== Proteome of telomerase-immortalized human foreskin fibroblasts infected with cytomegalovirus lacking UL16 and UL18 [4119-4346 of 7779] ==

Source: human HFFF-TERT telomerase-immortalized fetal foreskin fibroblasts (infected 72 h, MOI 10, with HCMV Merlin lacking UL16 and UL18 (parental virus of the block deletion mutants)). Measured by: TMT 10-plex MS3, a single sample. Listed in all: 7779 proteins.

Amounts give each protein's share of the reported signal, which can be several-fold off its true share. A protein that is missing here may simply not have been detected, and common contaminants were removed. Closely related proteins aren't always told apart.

RASSF8 (Ras association domain-containing protein 8) [Q8NHQ8]: 50 ppm; DHCR7 (7-dehydrocholesterol reductase) [Q9UBM7]: 50 ppm; CDH13 (Cadherin-13) [P55290]: 50 ppm; CASP3 (Caspase-3) [P42574]: 50 ppm; APP (Amyloid-beta precursor protein) [P05067]: 50 ppm; NDUFA6 (NADH dehydrogenase [ubiquinone] 1 alpha subcomplex subunit 6) [P56556]: 50 ppm; EED (Polycomb protein EED) [O75530]: 50 ppm; MTRES1 (Mitochondrial transcription rescue factor 1) [Q9P0P8]: 50 ppm; SPAG7 (Sperm-associated antigen 7) [O75391]: 50 ppm; INTS11 (Integrator complex subunit 11) [Q5TA45]: 50 ppm; RBPMS (RNA-binding protein with multiple splicing) [Q93062]: 50 ppm; COG8 (Conserved oligomeric Golgi complex subunit 8) [Q96MW5]: 50 ppm; GSPT2 (Eukaryotic peptide chain release factor GTP-binding subunit ERF3B) [Q8IYD1]: 50 ppm; PSME3IP1 (PSME3-interacting protein) [Q9GZU8]: 50 ppm; BPNT2 (Golgi-resident adenosine 3',5'-bisphosphate 3'-phosphatase) [Q9NX62]: 50 ppm; RIDA (2-iminobutanoate/2-iminopropanoate deaminase) [P52758]: 50 ppm; PLCH1 (1-phosphatidylinositol 4,5-bisphosphate phosphodiesterase eta-1) [Q4KWH8]: 50 ppm; ADGRG1 (Adhesion G-protein coupled receptor G1) [Q9Y653]: 50 ppm; ACOT8 (Acyl-coenzyme A thioesterase 8) [O14734]: 50 ppm; PGGT1B (Geranylgeranyl transferase type-1 subunit beta) [P53609]: 50 ppm; CCDC9B (Coiled-coil domain-containing protein 9B) [Q6ZUT6]: 50 ppm; RREB1 (Ras-responsive element-binding protein 1) [Q92766]: 50 ppm; VPS25 (Vacuolar protein-sorting-associated protein 25) [Q9BRG1]: 50 ppm; METTL16 (RNA N(6)-adenosine-methyltransferase METTL16) [Q86W50]: 50 ppm; CASKIN2 (Caskin-2) [Q8WXE0]: 50 ppm; GADD45GIP1 (Large ribosomal subunit protein mL64) [Q8TAE8]: 50 ppm; PHACTR4 (Phosphatase and actin regulator 4) [Q8IZ21]: 50 ppm; MAN1A1 (Mannosyl-oligosaccharide 1,2-alpha-mannosidase IA) [P33908]: 50 ppm; RAB4B (Ras-related protein Rab-4B) [P61018]: 50 ppm.
GPNMB (Transmembrane glycoprotein NMB) [Q14956]: 50 ppm; COX7A2L (Cytochrome c oxidase subunit 7A2-like, mitochondrial) [O14548]: 50 ppm; FANCI (Fanconi anemia group I protein) [Q9NVI1]: 50 ppm; CDC42EP1 (Cdc42 effector protein 1) [Q00587]: 50 ppm; UL23 (Tegument protein UL23) [F5HDM3] from Human cytomegalovirus: 50 ppm; MID1 (E3 ubiquitin-protein ligase Midline-1) [O15344]: 50 ppm; AKT2 (RAC-beta serine/threonine-protein kinase) [P31751]: 50 ppm; CANT1 (Soluble calcium-activated nucleotidase 1) [Q8WVQ1]: 50 ppm; CAAP1 (Caspase activity and apoptosis inhibitor 1) [Q9H8G2]: 49 ppm; CREB1 (Cyclic AMP-responsive element-binding protein 1) [P16220]: 49 ppm; MGMT (Methylated-DNA--protein-cysteine methyltransferase) [P16455]: 49 ppm; FUCA1 (Tissue alpha-L-fucosidase) [P04066]: 49 ppm; HSPB7 (Heat shock protein beta-7) [Q9UBY9]: 49 ppm; PRPF18 (Pre-mRNA-splicing factor 18) [Q99633]: 49 ppm; MAP3K7 (Mitogen-activated protein kinase kinase kinase 7) [O43318]: 49 ppm; MMGT1 (ER membrane protein complex subunit 5) [Q8N4V1]: 49 ppm; GOSR1 (Golgi SNAP receptor complex member 1) [O95249]: 49 ppm; THUMPD3 (tRNA (guanine(6)-N(2))-methyltransferase THUMP3) [Q9BV44]: 49 ppm; SH3RF1 (E3 ubiquitin-protein ligase SH3RF1) [Q7Z6J0]: 49 ppm; IPO13 (Importin-13) [O94829]: 49 ppm; RRM2B (Ribonucleoside-diphosphate reductase subunit M2 B) [Q7LG56]: 49 ppm; RINT1 (RAD50-interacting protein 1) [Q6NUQ1]: 49 ppm; CHM (Rab proteins geranylgeranyltransferase component A 1) [P24386]: 49 ppm; HGF (Hepatocyte growth factor) [P14210]: 49 ppm; NMRAL1 (NmrA-like family domain-containing protein 1) [Q9HBL8]: 49 ppm; SPG7 (Mitochondrial inner membrane m-AAA protease component paraplegin) [Q9UQ90]: 49 ppm; RMDN2 (Regulator of microtubule dynamics protein 2) [Q96LZ7]: 49 ppm; QKI (KH domain-containing RNA-binding protein QKI) [Q96PU8]: 49 ppm; USP32 (Ubiquitin carboxyl-terminal hydrolase 32) [Q8NFA0]: 49 ppm.
BLOC1S1 (Biogenesis of lysosome-related organelles complex 1 subunit 1) [P78537]: 49 ppm; LLPH (Protein LLP homolog) [Q9BRT6]: 49 ppm; SAP130 (Histone deacetylase complex subunit SAP130) [Q9H0E3]: 49 ppm; PNO1 (RNA-binding protein PNO1) [Q9NRX1]: 49 ppm; FKBPL (FK506-binding protein-like) [Q9UIM3]: 49 ppm; MARCKSL1 (MARCKS-related protein) [P49006]: 49 ppm; BCL7A (B-cell CLL/lymphoma 7 protein family member A) [Q4VC05]: 49 ppm; MUL1 (Mitochondrial ubiquitin ligase activator of NFKB 1) [Q969V5]: 49 ppm; US9 (Membrane glycoprotein US9) [F5HC33] from Human cytomegalovirus: 49 ppm; LCOR (Ligand-dependent corepressor) [Q96JN0]: 49 ppm; HSCB (Iron-sulfur cluster co-chaperone protein HscB) [Q8IWL3]: 49 ppm; TNIK (TRAF2 and NCK-interacting protein kinase) [Q9UKE5]: 49 ppm; ZNF516 (Zinc finger protein 516) [Q92618]: 49 ppm; COMMD1 (COMM domain-containing protein 1) [Q8N668]: 49 ppm; TMSB10 (Thymosin beta-10) [P63313]: 49 ppm; MED10 (Mediator of RNA polymerase II transcription subunit 10) [Q9BTT4]: 49 ppm; LTV1 (Protein LTV1 homolog) [Q96GA3]: 49 ppm; COMMD6 (COMM domain-containing protein 6) [Q7Z4G1]: 49 ppm; FLT1 (Vascular endothelial growth factor receptor 1) [P17948]: 49 ppm; SPCS3 (Signal peptidase complex subunit 3) [P61009]: 49 ppm; BICD1 (Protein bicaudal D homolog 1) [Q96G01]: 48 ppm; NCKAP5L (Nck-associated protein 5-like) [Q9HCH0]: 48 ppm; MRPS12 (Small ribosomal subunit protein uS12m) [O15235]: 48 ppm; PPT1 (Palmitoyl-protein thioesterase 1) [P50897]: 48 ppm; SMYD5 (Protein-lysine N-trimethyltransferase SMYD5) [Q6GMV2]: 48 ppm; OTUD3 (OTU domain-containing protein 3) [Q5T2D3]: 48 ppm; SLC1A4 (Neutral amino acid transporter A) [P43007]: 48 ppm; EIPR1 (EARP and GARP complex-interacting protein 1) [Q53HC9]: 48 ppm; MED4 (Mediator of RNA polymerase II transcription subunit 4) [Q9NPJ6]: 48 ppm.
CLEC16A (Protein CLEC16A) [Q2KHT3]: 48 ppm; CDKAL1 (Threonylcarbamoyladenosine tRNA methylthiotransferase) [Q5VV42]: 48 ppm; LYPLA1 (Acyl-protein thioesterase 1) [O75608]: 48 ppm; AP1S1 (AP-1 complex subunit sigma-1A) [P61966]: 48 ppm; ATN1 (Atrophin-1) [P54259]: 48 ppm; H1-2 (Histone H1.2) [P16403]: 48 ppm; NDUFAF4 (NADH dehydrogenase [ubiquinone] 1 alpha subcomplex assembly factor 4) [Q9P032]: 48 ppm; LPXN (Leupaxin) [O60711]: 48 ppm; LMBRD2 (G-protein coupled receptor-associated protein LMBRD2) [Q68DH5]: 48 ppm; EXOG (Nuclease EXOG, mitochondrial) [Q9Y2C4]: 48 ppm; LYPLAL1 (Lysophospholipase-like protein 1) [Q5VWZ2]: 48 ppm; PTCD1 (Pentatricopeptide repeat-containing protein 1, mitochondrial) [O75127]: 48 ppm; UTP3 (Something about silencing protein 10) [Q9NQZ2]: 48 ppm; TIMM22 (Mitochondrial import inner membrane translocase subunit Tim22) [Q9Y584]: 48 ppm; TFCP2 (Alpha-globin transcription factor CP2) [Q12800]: 48 ppm; PHAX (Phosphorylated adapter RNA export protein) [Q9H814]: 48 ppm; TRPS1 (Zinc finger transcription factor Trps1) [Q9UHF7]: 48 ppm; RAB4A (Ras-related protein Rab-4A) [P20338]: 48 ppm; CRABP2 (Cellular retinoic acid-binding protein 2) [P29373]: 48 ppm; THEM4 (Acyl-coenzyme A thioesterase THEM4) [Q5T1C6]: 48 ppm; SORBS1 (Sorbin and SH3 domain-containing protein 1) [Q9BX66]: 48 ppm; SPAST (Spastin) [Q9UBP0]: 48 ppm; ABCB8 (Mitochondrial potassium channel ATP-binding subunit) [Q9NUT2]: 48 ppm; CCDC51 (Mitochondrial potassium channel) [Q96ER9]: 48 ppm; IGF2 (Insulin-like growth factor 2) [P01344]: 48 ppm; SIN3B (Paired amphipathic helix protein Sin3b) [O75182]: 48 ppm; TIMP1 (Metalloproteinase inhibitor 1) [P01033]: 48 ppm; PPHLN1 (Periphilin-1) [Q8NEY8]: 48 ppm; MSRA (Mitochondrial peptide methionine sulfoxide reductase) [Q9UJ68]: 48 ppm.
CD99 (CD99 antigen) [P14209]: 48 ppm; USP33 (Ubiquitin carboxyl-terminal hydrolase 33) [Q8TEY7]: 48 ppm; ALG5 (Dolichyl-phosphate beta-glucosyltransferase) [Q9Y673]: 48 ppm; SRPX (Sushi repeat-containing protein SRPX) [P78539]: 48 ppm; DDI2 (Protein DDI1 homolog 2) [Q5TDH0]: 48 ppm; NT5C (5'(3')-deoxyribonucleotidase, cytosolic type) [Q8TCD5]: 48 ppm; HEATR5B (HEAT repeat-containing protein 5B) [Q9P2D3]: 48 ppm; RCOR1 (REST corepressor 1) [Q9UKL0]: 48 ppm; C11orf68 (UPF0696 protein C11orf68) [Q9H3H3]: 47 ppm; MORF4L1 (Mortality factor 4-like protein 1) [Q9UBU8]: 47 ppm; EXOSC5 (Exosome complex component RRP46) [Q9NQT4]: 47 ppm; RYBP (RING1 and YY1-binding protein) [Q8N488]: 47 ppm; TRIM26 (Tripartite motif-containing protein 26) [Q12899]: 47 ppm; AATF (Protein AATF) [Q9NY61]: 47 ppm; MRPL30 (Large ribosomal subunit protein uL30m) [Q8TCC3]: 47 ppm; ISOC2 (Isochorismatase domain-containing protein 2) [Q96AB3]: 47 ppm; AKT1 (RAC-alpha serine/threonine-protein kinase) [P31749]: 47 ppm; KIF16B (Kinesin-like protein KIF16B) [Q96L93]: 47 ppm; RPAP1 (RNA polymerase II-associated protein 1) [Q9BWH6]: 47 ppm; USP11 (Ubiquitin carboxyl-terminal hydrolase 11) [P51784]: 47 ppm; CDC37L1 (Hsp90 co-chaperone Cdc37-like 1) [Q7L3B6]: 47 ppm; RP9 (Retinitis pigmentosa 9 protein) [Q8TA86]: 47 ppm; MADD (MAP kinase-activating death domain protein) [Q8WXG6]: 47 ppm; CGAS (Cyclic GMP-AMP synthase) [Q8N884]: 47 ppm; PLGRKT (Plasminogen receptor (KT)) [Q9HBL7]: 47 ppm; DNAJC15 (DnaJ homolog subfamily C member 15) [Q9Y5T4]: 47 ppm; PHYH (Phytanoyl-CoA dioxygenase, peroxisomal) [O14832]: 47 ppm; GTF3C4 (General transcription factor 3C polypeptide 4) [Q9UKN8]: 47 ppm; SP1 (Transcription factor Sp1) [P08047]: 47 ppm.
GRWD1 (Glutamate-rich WD repeat-containing protein 1) [Q9BQ67]: 47 ppm; PRKCB (Protein kinase C beta type) [P05771]: 47 ppm; APLP2 (Amyloid beta precursor like protein 2) [Q06481]: 47 ppm; SLC20A2 (Sodium-dependent phosphate transporter 2) [Q08357]: 47 ppm; US23 (Protein US23) [F5HAZ3] from Human cytomegalovirus: 47 ppm; US30 (Uncharacterized protein US30) [F5HB41] from Human cytomegalovirus: 47 ppm; MGAT5 (Alpha-1,6-mannosylglycoprotein 6-beta-N-acetylglucosaminyltransferase A) [Q09328]: 47 ppm; NCOA2 (Nuclear receptor coactivator 2) [Q15596]: 47 ppm; GPC1 (Glypican-1) [P35052]: 47 ppm; VPS13B (Intermembrane lipid transfer protein VPS13B) [Q7Z7G8]: 47 ppm; ITPKC (Inositol-trisphosphate 3-kinase C) [Q96DU7]: 47 ppm; NMNAT1 (Nicotinamide/nicotinic acid mononucleotide adenylyltransferase 1) [Q9HAN9]: 47 ppm; ZNF609 (Zinc finger protein 609) [O15014]: 47 ppm; SMYD3 (Histone-lysine N-methyltransferase SMYD3) [Q9H7B4]: 47 ppm; HIRIP3 (HIRA-interacting protein 3) [Q9BW71]: 47 ppm; PLEKHA1 (Pleckstrin homology domain-containing family A member 1) [Q9HB21]: 47 ppm; PTRH1 (Peptidyl-tRNA hydrolase) [Q86Y79]: 46 ppm; GPRIN1 (G protein-regulated inducer of neurite outgrowth 1) [Q7Z2K8]: 46 ppm; RNF31 (E3 ubiquitin-protein ligase RNF31) [Q96EP0]: 46 ppm; H1-10 (Histone H1.10) [Q92522]: 46 ppm; KYNU (Kynureninase) [Q16719]: 46 ppm; GIPC1 (PDZ domain-containing protein GIPC1) [O14908]: 46 ppm; DOCK4 (Dedicator of cytokinesis protein 4) [Q8N1I0]: 46 ppm; ADH1B (All-trans-retinol dehydrogenase [NAD(+)] ADH1B) [P00325]: 46 ppm; PAXX (Protein PAXX) [Q9BUH6]: 46 ppm; PFKFB3 (6-phosphofructo-2-kinase/fructose-2,6-bisphosphatase 3) [Q16875]: 46 ppm; DPCD (Protein DPCD) [Q9BVM2]: 46 ppm; HS2ST1 (Heparan sulfate 2-O-sulfotransferase 1) [Q7LGA3]: 46 ppm; TMEM119 (Transmembrane protein 119) [Q4V9L6]: 46 ppm.
ASAP3 (Arf-GAP with SH3 domain, ANK repeat and PH domain-containing protein 3) [Q8TDY4]: 46 ppm; NEK7 (Serine/threonine-protein kinase Nek7) [Q8TDX7]: 46 ppm; ARHGAP28 (Rho GTPase-activating protein 28) [Q9P2N2]: 46 ppm; TRADD (Tumor necrosis factor receptor type 1-associated DEATH domain protein) [Q15628]: 46 ppm; CPNE2 (Copine-2) [Q96FN4]: 46 ppm; GMIP (GEM-interacting protein) [Q9P107]: 46 ppm; LPIN1 (Phosphatidate phosphatase LPIN1) [Q14693]: 46 ppm; TUBGCP6 (Gamma-tubulin complex component 6) [Q96RT7]: 46 ppm; WDR81 (WD repeat-containing protein 81) [Q562E7]: 46 ppm; SCAMP3 (Secretory carrier-associated membrane protein 3) [O14828]: 46 ppm; CHD6 (Chromodomain-helicase-DNA-binding protein 6) [Q8TD26]: 46 ppm; CCDC50 (Coiled-coil domain-containing protein 50) [Q8IVM0]: 46 ppm; CDK7 (Cyclin-dependent kinase 7) [P50613]: 46 ppm; SMAD2 (Mothers against decapentaplegic homolog 2) [Q15796]: 46 ppm; NUDT15 (Nucleotide triphosphate diphosphatase NUDT15) [Q9NV35]: 46 ppm; ISCA2 (Iron-sulfur cluster assembly 2 homolog, mitochondrial) [Q86U28]: 46 ppm; SIPA1 (Signal-induced proliferation-associated protein 1) [Q96FS4]: 46 ppm; NOL7 (U3 small nucleolar RNA-associated protein NOL7) [Q9UMY1]: 46 ppm; HSPB6 (Heat shock protein beta-6) [O14558]: 46 ppm; HMG20A (High mobility group protein 20A) [Q9NP66]: 46 ppm; TLE3 (Transducin-like enhancer protein 3) [Q04726]: 46 ppm; SLC27A1 (Long-chain fatty acid transport protein 1) [Q6PCB7]: 46 ppm; NACAD (NAC-alpha domain-containing protein 1) [O15069]: 46 ppm; CHCHD6 (MICOS complex subunit MIC25) [Q9BRQ6]: 46 ppm; RNF123 (E3 ubiquitin-protein ligase RNF123) [Q5XPI4]: 46 ppm; TMEM11 (Transmembrane protein 11, mitochondrial) [P17152]: 46 ppm; TNFRSF10D (Tumor necrosis factor receptor superfamily member 10D) [Q9UBN6]: 46 ppm; ERI3 (ERI1 exoribonuclease 3) [O43414]: 46 ppm; STX6 (Syntaxin-6) [O43752]: 46 ppm.
PIGK (GPI-anchor transamidase) [Q92643]: 46 ppm; RIOX2 (Ribosomal oxygenase 2) [Q8IUF8]: 46 ppm; FDX2 (Ferredoxin-2, mitochondrial) [Q6P4F2]: 45 ppm; ANKS1A (Ankyrin repeat and SAM domain-containing protein 1A) [Q92625]: 45 ppm; CD151 (CD151 antigen) [P48509]: 45 ppm; BORCS5 (BLOC-1-related complex subunit 5) [Q969J3]: 45 ppm; MOB4 (MOB-like protein phocein) [Q9Y3A3]: 45 ppm; SCAPER (S phase cyclin A-associated protein in the endoplasmic reticulum) [Q9BY12]: 45 ppm; DNTTIP1 (Deoxynucleotidyltransferase terminal-interacting protein 1) [Q9H147]: 45 ppm; NUBP2 (Cytosolic Fe-S cluster assembly factor NUBP2) [Q9Y5Y2]: 45 ppm; XYLB (Xylulose kinase) [O75191]: 45 ppm; MAPK8 (Mitogen-activated protein kinase 8) [P45983]: 45 ppm; WDR55 (WD repeat-containing protein 55) [Q9H6Y2]: 45 ppm; CIAO2B (Cytosolic iron-sulfur assembly component 2B) [Q9Y3D0]: 45 ppm; AGO3 (Protein argonaute-3) [Q9H9G7]: 45 ppm; CMC1 (COX assembly mitochondrial protein homolog) [Q7Z7K0]: 45 ppm; TUBG2 (Tubulin gamma-2 chain) [Q9NRH3]: 45 ppm; EXD2 (Exonuclease 3'-5' domain-containing protein 2) [Q9NVH0]: 45 ppm; SHPK (Sedoheptulokinase) [Q9UHJ6]: 45 ppm; IDUA (Alpha-L-iduronidase) [P35475]: 45 ppm; RFXAP (Regulatory factor X-associated protein) [O00287]: 45 ppm; MTMR3 (Phosphatidylinositol-3,5-bisphosphate 3-phosphatase MTMR3) [Q13615]: 45 ppm; GPATCH1 (G patch domain-containing protein 1) [Q9BRR8]: 45 ppm; MTIF3 (Translation initiation factor IF-3, mitochondrial) [Q9H2K0]: 45 ppm; ZFYVE19 (Abscission/NoCut checkpoint regulator) [Q96K21]: 45 ppm.